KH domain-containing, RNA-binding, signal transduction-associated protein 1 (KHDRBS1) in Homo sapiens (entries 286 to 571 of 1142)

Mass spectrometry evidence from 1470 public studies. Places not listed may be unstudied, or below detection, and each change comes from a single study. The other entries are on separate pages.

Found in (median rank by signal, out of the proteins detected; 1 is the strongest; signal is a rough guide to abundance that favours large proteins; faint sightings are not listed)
  BT-549 cells — no. 510 of 5900 (4 studies, 320 to 610)
  HEK293T cells (Homo sapiens with Human immunodeficiency virus 2) — no. 190 of 820 (1 study)
  peripheral blood AML blasts — no. 500 of 5500 (1 study)
  LS180 cells — no. 700 of 11000 (1 study)
  PSN1 cells — no. 630 of 8900 (1 study)
  OMM2.3 cells — no. 380 of 3300 (1 study)
  pancreatic tumor — no. 610 of 8200 (2 studies, 500 to 720)
  H1299 cells — no. 580 of 7300 (3 studies, 350 to 2500)
  adipose-derived stem cells — no. 380 of 3100 (1 study)
  Capan-2 cells — no. 410 of 3700 (2 studies, 380 to 440)
  SCC-25 cells — no. 390 of 3300 (1 study)
  U1 cells (Homo sapiens with Human immunodeficiency virus 1) — no. 540 of 6400 (1 study)
  VCaP cells — no. 540 of 6300 (2 studies, 500 to 570)
  MDA-MB-436 cells — no. 280 of 1600 (1 study)
  NCI-H1975 cells — no. 500 of 5500 (2 studies, 460 to 550)
  Calu-3 cells (Homo sapiens with Severe acute respiratory syndrome coronavirus 2) — no. 590 of 7400 (4 studies, 470 to 670)
  143B cells — no. 460 of 4500 (1 study)
  MM.1S cells — no. 500 of 5400 (7 studies, 170 to 1200)
  HFF-1 cells (Homo sapiens with Human betaherpesvirus 5) — no. 490 of 5100 (1 study)
  bone marrow — no. 430 of 3800 (2 studies, 350 to 510)
  SK-BR-3 cells — no. 520 of 5600 (3 studies, 500 to 3200)
  AMO-1 cells — no. 440 of 3900 (2 studies, 430 to 440)
  iPS cells — no. 400 of 3400 (5 studies, 170 to 620)
  peripheral blood leukocytes — no. 440 of 4100 (1 study)
  leukemic stem/progenitor cells — no. 620 of 7800 (1 study)
  SET-2 cells — no. 540 of 5900 (1 study)
  stem cell-derived cerebral organoids — no. 520 of 5600 (1 study)
  A549 cells — no. 550 of 6100 (31 studies, middle half 380 to 990)
  hepatic stellate cells — no. 560 of 6400 (1 study)
  T-ALL cells — no. 490 of 4800 (2 studies, 230 to 740)
  SW480 and SW620 cells — no. 430 of 3700 (1 study)
  LS174T cells — no. 480 of 4700 (2 studies, 460 to 510)
  PC-3 cells — no. 510 of 5200 (9 studies, middle half 420 to 730)
  umbilical vein endothelial cells — no. 460 of 4100 (6 studies, 350 to 580)
  Huh7 cells (Homo sapiens with Severe acute respiratory syndrome coronavirus 2) — no. 540 of 5900 (2 studies, 470 to 620)
  A431/CCKBR cells — no. 420 of 3500 (1 study)
  iPSC-derived astrocytes (Homo sapiens with JC polyomavirus) — no. 620 of 7600 (1 study)
  451Lu cells — no. 450 of 4000 (1 study)
  peripheral blood mononuclear cells — no. 560 of 5900 (5 studies, 300 to 1000)
  conventional CD4+ T cells — no. 400 of 3000 (1 study)
  HFF-1 cells — no. 500 of 4700 (4 studies, 400 to 1000)
  B-ALL cells — no. 310 of 1800 (1 study)
  CD8+ T cells — no. 360 of 2400 (4 studies, 250 to 1100)
  acute myeloid leukemia cells — no. 480 of 4300 (1 study)
  epidermis of skin equivalent — no. 440 of 3700 (1 study)
  HT-29 cells — no. 620 of 7100 (6 studies, 290 to 770)
  SW48 cells — no. 430 of 3400 (1 study)
  dermal lymphatic endothelial cells — no. 500 of 4600 (1 study)
  DLD-1 cells — no. 480 of 4200 (8 studies, middle half 440 to 510)
  neural retina — no. 210 of 810 (1 study)
  NCH82 cells — no. 380 of 2600 (1 study)
  astrocytes (Homo sapiens with Severe acute respiratory syndrome coronavirus 2) — no. 550 of 5600 (1 study)
  Huh1 cells — no. 570 of 5900 (2 studies, 460 to 670)
  THP-1 cells (Homo sapiens with Mycobacterium marinum) — no. 410 of 3100 (1 study)
  enteroids — no. 590 of 6300 (1 study)
  EGI-1 cells — no. 570 of 5800 (1 study)
  metastatic pancreatic ductal adenocarcinoma tumor — no. 620 of 7000 (1 study)
  Kasumi-1 cells — no. 500 of 4500 (3 studies, 330 to 560)
  LM3 cells — no. 540 of 5300 (1 study)
  EA.hy926 cells — no. 670 of 7900 (2 studies, 570 to 760)
  ARPE-19 cells — no. 610 of 6600 (2 studies, 410 to 810)
  2102Ep cells — no. 420 of 3200 (1 study)
  fibroblasts — no. 570 of 5700 (6 studies, 280 to 810)
  iPSC-derived neuronal cells — no. 660 of 7600 (1 study)
  DU145 cells — no. 590 of 6200 (2 studies, 590 to 600)
  pancreatic β-like cell spheroids — no. 370 of 2400 (1 study)
  LN-229 cells — no. 400 of 2900 (1 study)
  imBMEP-A cells — no. 450 of 3500 (1 study)
  MCF7 cells — no. 490 of 4200 (36 studies, middle half 340 to 740)
  honeycomb cyst airway — no. 450 of 3500 (1 study)
  CaOV3 cells — no. 540 of 5000 (1 study)
  midbrain organoids — no. 500 of 4400 (2 studies, 300 to 710)
  ovarian carcinoma — no. 510 of 4400 (1 study)
  nasal mucosa — no. 480 of 4000 (1 study)
  RC-K8 cells — no. 680 of 7800 (1 study)
  NCI-H838 cells — no. 430 of 3100 (1 study)
  MDA-MB-231 cells — no. 500 of 4300 (38 studies, middle half 380 to 690)
  BT12 cells — no. 370 of 2400 (1 study)
  92-1 cells — no. 420 of 2900 (1 study)
  pericytes — no. 620 of 6500 (1 study)
  HCA2 fibroblasts — no. 340 of 2000 (1 study)
  LNCaP cells — no. 550 of 5000 (8 studies, middle half 370 to 760)
  THP-1 macrophages — no. 540 of 4800 (10 studies, middle half 480 to 630)
  HFE cells — no. 320 of 1700 (1 study)
  TIG-3 cells — no. 640 of 6700 (1 study)
  intestinal epithelial cell monolayers — no. 580 of 5500 (1 study)
  induced regulatory T cells — no. 460 of 3500 (1 study)
  pancreatic duct-like organoids — no. 570 of 5200 (2 studies, 540 to 600)
  HGEK-16 gingival keratinocytes (Homo sapiens with Aggregatibacter actinomycetemcomitans) — no. 460 of 3300 (1 study)
  SUIT-2 cells — no. 400 of 2500 (1 study)
  SCC13 cells — no. 520 of 4400 (1 study)
  regulatory T cells — no. 440 of 3100 (1 study)
  bronchial epithelial cells — no. 480 of 3600 (2 studies, 280 to 680)
  AC16 cells (Homo sapiens with Severe acute respiratory syndrome coronavirus 2) — no. 530 of 4400 (1 study)
  intracellular in epithelial cells (Pseudomonas aeruginosa with Homo sapiens) — no. 520 of 4200 (1 study)
  BJ-5ta cells — no. 650 of 6400 (1 study)
  prostate cancer organoids — no. 680 of 7100 (1 study)
  LN-18 cells — no. 390 of 2300 (1 study)
  N/TERT-1 keratinocytes — no. 670 of 6900 (1 study)
  RPE1 cells — no. 450 of 3000 (5 studies, 190 to 540)
  LNCaP-abl cells — no. 350 of 1900 (1 study)
  A-498 cells — no. 700 of 7400 (1 study)
  KMS-34 cells — no. 560 of 4700 (1 study)
  MCF10A cells — no. 550 of 4500 (10 studies, middle half 490 to 620)
  A549 cells (Homo sapiens with Influenza A virus) — no. 690 of 7100 (4 studies, 290 to 1500)
  small airway — no. 420 of 2600 (1 study)
  HepG2 cells — no. 630 of 5800 (21 studies, middle half 430 to 750)
  THP-1 macrophages (Homo sapiens with Vaccinia virus) — no. 700 of 7200 (1 study)
  TT cells — no. 750 of 8100 (1 study)
  kidney tubules — no. 580 of 5000 (1 study)
  synovial fibroblasts — no. 530 of 4100 (2 studies, 360 to 710)
  iPSC-derived neural cells — no. 760 of 8300 (1 study)
  iPSC-derived cortical neurons — no. 620 of 5500 (2 studies, 220 to 1000)
  neuroepithelial stem cells — no. 480 of 3200 (1 study)
  AGS cells — no. 620 of 5300 (3 studies, 610 to 640)
  T24 cells — no. 560 of 4400 (4 studies, 50 to 1800)
  HCC38 cells — no. 260 of 960 (1 study)
  cortical plate — no. 440 of 2600 (1 study)
  T47D cells — no. 560 of 4300 (8 studies, middle half 410 to 760)
  CD8+ CAR-T cells — no. 690 of 6400 (1 study)
  colon cancer cells — no. 670 of 6100 (1 study)
  HPAF-II cells — no. 530 of 3800 (2 studies, 520 to 550)
  U-87 MG cells — no. 620 of 5200 (4 studies, 400 to 770)
  trophoblast stem cells — no. 620 of 5200 (2 studies, 380 to 870)
  testis — no. 660 of 5700 (1 study)
  glioblastoma stem cells — no. 470 of 2900 (2 studies, 320 to 620)
  mammary xenograft tumor (Homo sapiens with Mus musculus) — no. 780 of 8100 (1 study)
  activated CD4+ T cells — no. 510 of 3400 (1 study)
  tumor-associated macrophages — no. 600 of 4700 (2 studies, 160 to 1000)
  RMG-1 cells — no. 440 of 2500 (1 study)
  SU.86.86 cells — no. 790 of 7900 (1 study)
  HFFF-TERT fibroblasts — no. 740 of 6900 (2 studies, 730 to 740)
  OKF6/TERT1 cells — no. 570 of 4100 (1 study)
  keratinocytes — no. 570 of 4100 (6 studies, 340 to 860)
  HFFF-TERT fibroblasts (Homo sapiens with Vaccinia virus) — no. 740 of 6900 (2 studies, 710 to 780)
  KM12L4a cells — no. 670 of 5600 (1 study)
  cancer cell lines — no. 740 of 6900 (2 studies, 580 to 910)
  HGEK-16 gingival keratinocytes — no. 500 of 3100 (1 study)
  testicular peritubular cells — no. 450 of 2600 (2 studies, 440 to 460)
  HPAC cells — no. 590 of 4300 (2 studies, 400 to 780)
  KM12 cells — no. 670 of 5500 (2 studies, 280 to 1100)
  CD3+ T cells — no. 500 of 3100 (1 study)
  SUIT-2.028 cells — no. 380 of 1700 (1 study)
  HUVEC — no. 720 of 6300 (6 studies, 280 to 1100)
  MDA-MB-415 cells — no. 580 of 4000 (1 study)
  SK-N-BE(2)-C cells — no. 620 of 4700 (1 study)
  HUVEC-CS cells — no. 710 of 5900 (1 study)
  memory T cells — no. 680 of 5500 (1 study)
  hTERT RPE-1 cells — no. 780 of 7100 (3 studies, 560 to 1700)
  OECM-1 cells — no. 760 of 6700 (1 study)
  cancer-associated fibroblasts — no. 760 of 6700 (2 studies, 300 to 1200)
  air-liquid interface bronchial epithelial cultures (Homo sapiens with Rhinovirus C) — no. 410 of 1900 (1 study)
  left ventricle myocardium — no. 500 of 2800 (1 study)
  ovarian clear cell carcinoma cells — no. 730 of 6100 (1 study)
  bronchial epithelial cells (Homo sapiens with Severe acute respiratory syndrome-related coronavirus) — no. 690 of 5400 (1 study)
  breast cell lines — no. 460 of 2300 (1 study)
  cervical squamous cell carcinoma cells — no. 750 of 6300 (1 study)
  bone marrow mesenchymal stromal cells — no. 660 of 4800 (2 studies, 640 to 670)
  Caco-2 cells — no. 630 of 4500 (7 studies, 280 to 3700)
  menstrual blood-derived mesenchymal stem cells — no. 340 of 1300 (1 study)
  mesenchymal stem cells — no. 650 of 4800 (4 studies, 570 to 760)
  SU-DIPGXIII cells — no. 480 of 2600 (1 study)
  CHLA-266 cells — no. 500 of 2700 (1 study)
  ChiPS4 cells — no. 590 of 3900 (1 study)
  A549 cells (Homo sapiens with Human adenovirus C serotype 5) — no. 710 of 5600 (1 study)
  HFF-1 cells (Homo sapiens with Monkeypox virus) — no. 520 of 3000 (1 study)
  ML-2 cells — no. 730 of 5800 (1 study)
  GSC456 glioblastoma stem cells — no. 800 of 7000 (1 study)
  fibroblasts (Homo sapiens with Murine respirovirus) — no. 820 of 7300 (1 study)
  bone marrow mesenchymal progenitor cells — no. 570 of 3500 (1 study)
  mesangial cells — no. 800 of 6800 (1 study)
  WPMY-1 cells — no. 540 of 3100 (1 study)
  neuroblastoma cells — no. 380 of 1600 (3 studies, 320 to 510)
  B cells — no. 650 of 4400 (2 studies, 230 to 1100)
  naive T cells — no. 720 of 5400 (1 study)
  ABC-1 cells — no. 560 of 3300 (1 study)
  Ewing sarcoma xenograft tumors (Homo sapiens with Mus musculus) — no. 730 of 5600 (1 study)
  luminal progenitor cells — no. 750 of 5800 (1 study)
  MCF7-TR cells — no. 350 of 1300 (1 study)
  C-28/I2 cells — no. 610 of 3800 (1 study)
  Hep3B2.1-7 cells — no. 800 of 6600 (1 study)
  embryoid bodies — no. 840 of 7200 (1 study)
  NALM-6 cells — no. 900 of 8100 (1 study)
  fibroblasts (Homo sapiens with human cytomegalovirus) — no. 810 of 6600 (1 study)
  HPDE cells — no. 500 of 2500 (1 study)
  bronchial epithelial cells (Homo sapiens with Severe acute respiratory syndrome coronavirus 2) — no. 730 of 5400 (1 study)
  lung tumor — no. 690 of 4700 (5 studies, 400 to 1700)
  colorectal adenoma — no. 720 of 5200 (2 studies, 620 to 820)
  HL-60 cells — no. 620 of 3800 (5 studies, 370 to 1300)
  MRC-5 cells (Homo sapiens with Simian adenovirus Y25 with Severe acute respiratory syndrome coronavirus 2) — no. 780 of 5900 (1 study)
  HCC827 cells — no. 680 of 4500 (2 studies, 310 to 1000)
  H1688 cells — no. 470 of 2200 (1 study)
  epidermal keratinocytes — no. 550 of 2900 (3 studies, 280 to 660)
  placental villi (Homo sapiens with Zika virus) — no. 580 of 3200 (1 study)
  differentiated neurons — no. 580 of 3200 (1 study)
  cytotrophoblast progenitor cells — no. 550 of 2900 (1 study)
  C1R cells — no. 480 of 2200 (1 study)
  white blood cells — no. 470 of 2100 (2 studies, 310 to 620)
  A549 cells (Homo sapiens with Influenza B virus) — no. 740 of 5300 (1 study)
  dentate gyrus — no. 720 of 4900 (1 study)
  BEAS-2B cells — no. 510 of 2500 (3 studies, 330 to 520)
  colorectal tumor — no. 650 of 4000 (5 studies, 510 to 1600)
  kidney tubular epithelial cells — no. 990 of 9200 (1 study)
  cholangiocytes — no. 890 of 7500 (1 study)
  mature monocyte-derived dendritic cells — no. 630 of 3800 (1 study)
  bone marrow leukemic blasts — no. 480 of 2200 (1 study)
  1BR3-hTERT cells — no. 890 of 7400 (1 study)
  MKN cells — no. 490 of 2200 (1 study)
  microglia — no. 880 of 7200 (1 study)
  stem cell-derived cardiomyocyte aggregates — no. 650 of 4000 (1 study)
  monocytes — no. 560 of 2900 (4 studies, 330 to 880)
  jejunal mucosa — no. 830 of 6400 (1 study)
  Caco-2 cells (Homo sapiens with Severe acute respiratory syndrome coronavirus 2) — no. 740 of 5100 (4 studies, 590 to 920)
  cultured breast cell line — no. 870 of 6900 (1 study)
  blastocyst — no. 790 of 5800 (1 study)
  iPSC-derived skeletal muscle cells — no. 360 of 1200 (1 study)
  BT-20 cells — no. 820 of 6000 (2 studies, 600 to 1000)
  triple-negative breast cancer cells — no. 500 of 2300 (1 study)
  ventricular zone — no. 540 of 2600 (1 study)
  bladder cancer cell lines — no. 740 of 4900 (1 study)
  thyroid gland — no. 670 of 4000 (3 studies, 290 to 1100)
  anterior lens capsule — no. 790 of 5500 (1 study)
  JJN-3 cells — no. 980 of 8400 (1 study)
  HGEK-16 gingival keratinocytes (Homo sapiens with Aggregatibacter aphrophilus with Aggregatibacter actinomycetemcomitans) — no. 620 of 3300 (1 study)
  iPSC-derived microglia — no. 740 of 4800 (4 studies, 440 to 1700)
  CFPAC-1 cells — no. 510 of 2300 (1 study)
  breast tumor — no. 660 of 3700 (8 studies, middle half 460 to 800)
  cartilage chondrocytes — no. 600 of 3100 (1 study)
  HaCaT cells — no. 540 of 2500 (9 studies, middle half 340 to 650)
  low-density neutrophils — no. 620 of 3200 (1 study)
  A549 cells (Homo sapiens with Severe acute respiratory syndrome coronavirus 2) — no. 700 of 4100 (4 studies, 360 to 970)
  MUTZ-3 cells — no. 710 of 4200 (1 study)
  oral squamous cell carcinoma — no. 750 of 4600 (1 study)
  NCI-H1568 cells — no. 940 of 7200 (1 study)
  dermal microvascular endothelial cells — no. 910 of 6700 (2 studies, 470 to 1300)
  pancreatic stellate cells — no. 570 of 2600 (2 studies, 480 to 660)
  dermal fibroblasts — no. 810 of 5300 (10 studies, middle half 460 to 970)
  monocyte-derived mature dendritic cells — no. 690 of 3900 (1 study)
  NUGC cells — no. 530 of 2200 (1 study)
  Huh-7 Lunet cells — no. 580 of 2700 (1 study)
  iPSC-derived astrocytes — no. 920 of 6800 (4 studies, 400 to 1300)
  A673 cells — no. 860 of 5900 (2 studies, 490 to 1200)
  iPSC-derived endothelial cells — no. 920 of 6700 (1 study)
  esophagus — no. 660 of 3400 (5 studies, 440 to 1300)
  Patu-T cells — no. 590 of 2800 (1 study)
  jejunal enteroids — no. 920 of 6700 (1 study)
  iPSC-derived retinal pigment epithelium — no. 980 of 7600 (1 study)
  T2 cells — no. 770 of 4700 (1 study)
  Hs 578T cells — no. 850 of 5600 (2 studies, 700 to 1000)
  AsPC-1 cells — no. 710 of 4000 (3 studies, 540 to 1100)
  SK-N-SH cells (Homo sapiens with Severe acute respiratory syndrome coronavirus 2) — no. 770 of 4600 (1 study)
  GAMG cells — no. 950 of 7000 (2 studies, 620 to 1300)
  HGEK-16 gingival keratinocytes (Homo sapiens with Aggregatibacter aphrophilus) — no. 650 of 3300 (1 study)
  coronary artery endothelial cells — no. 710 of 3900 (4 studies, 280 to 1100)
  HBEC3-KT cells — no. 780 of 4600 (1 study)
  placental villi — no. 650 of 3200 (1 study)
  BPH1 cells — no. 460 of 1600 (1 study)
  CD4+CCR6+ T cells — no. 810 of 5000 (1 study)
  retina — no. 740 of 4100 (2 studies, 610 to 860)
  glioblastoma cells — no. 920 of 6400 (5 studies, 160 to 1200)
  skin fibroblasts — no. 720 of 3900 (8 studies, middle half 520 to 810)
  organotypic epidermis — no. 940 of 6700 (1 study)
  HCCLM3 cells — no. 880 of 5800 (1 study)
  pancreatic cancer cell lines — no. 690 of 3500 (1 study)
  brain microvascular endothelial cells — no. 820 of 4900 (5 studies, 540 to 1000)
  H226 cells — no. 660 of 3100 (1 study)
  stratum corneum — no. 700 of 3500 (1 study)
  MCF7 and T47D cells — no. 1000 of 7400 (1 study)
  SNU-387 cells — no. 940 of 6300 (2 studies, 530 to 1300)
  cortex-derived Silk-Ovarioids — no. 290 of 580 (1 study)
  epidermis — no. 610 of 2600 (1 study)
  cardiac microtissue — no. 690 of 3300 (1 study)
  valve interstitial cells — no. 1000 of 7600 (1 study)
  monocyte-derived macrophages — no. 790 of 4300 (9 studies, middle half 620 to 980)
  epithelium overlying fibroblastic foci — no. 600 of 2500 (1 study)
  tumor pericytes — no. 900 of 5600 (1 study)
  monocyte-derived mature dendritic cells (Homo sapiens with Human alphaherpesvirus 1) — no. 760 of 3900 (1 study)
  NCI-H1650 cells — no. 700 of 3300 (1 study)
  glomeruli — no. 710 of 3400 (2 studies, 290 to 1100)
  meibomian gland carcinoma cells — no. 750 of 3800 (1 study)
  differentiated neural progenitor cells — no. 940 of 5900 (1 study)
  medulla-derived Silk-Ovarioids — no. 300 of 580 (1 study)
  podocytes — no. 630 of 2700 (2 studies, 440 to 820)
  hippocampal graft (Homo sapiens with Mus musculus) — no. 1100 of 7600 (1 study)
  nasal epithelium ALI culture — no. 800 of 4300 (1 study)
  mature monocyte-derived dendritic cells (Homo sapiens with human herpesvirus 1) — no. 750 of 3800 (1 study)